Title: mRNA-binding protein PUF2 (PUF2) in Saccharomyces cerevisiae [Q12221]

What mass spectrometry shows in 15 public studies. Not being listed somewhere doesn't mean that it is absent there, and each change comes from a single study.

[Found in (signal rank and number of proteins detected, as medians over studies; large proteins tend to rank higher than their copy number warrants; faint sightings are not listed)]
• cultured cells; rank 2700 of 4200 (12 studies, middle half 1700 to 2800)

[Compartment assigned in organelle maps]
• cytosol; yeast cells

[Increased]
• whole cells of Saccharomyces cerevisiae strain BY4741 | oleate vs glucose as carbon source | 2.1× (n=4)

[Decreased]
• clarified lysate of Saccharomyces cerevisiae BY4742 cells from log-phase culture | desiccated and rehydrated soluble fraction vs total lysate | 2.1× (n=3)

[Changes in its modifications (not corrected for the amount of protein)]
• S119 phosphorylation (Q12221): Saccharomyces cerevisiae BY4741 cells | starvation vs exponential growth | 2.4× lower (n=2)
• S198 phosphorylation (Q12221): Saccharomyces cerevisiae BY4741 cells | starvation vs exponential growth | 2.2× lower (n=2)
• S225 phosphorylation (Q12221): Saccharomyces cerevisiae wild-type cells grown in synthetic dextrose complete medium | nitrogen starvation vs exponential growth, wild type | 1.6× lower (n=6)
• S876 phosphorylation (Q12221): Saccharomyces cerevisiae BY4741 cells | starvation vs exponential growth | 4× lower (n=2)
• S902 phosphorylation (Q12221): Saccharomyces cerevisiae wild-type cells grown in synthetic dextrose complete medium | nitrogen starvation vs exponential growth, wild type | 1.9× higher (n=6)
• S905 phosphorylation (Q12221): Saccharomyces cerevisiae BY4741 cells | starvation vs exponential growth | 2.9× lower (n=2)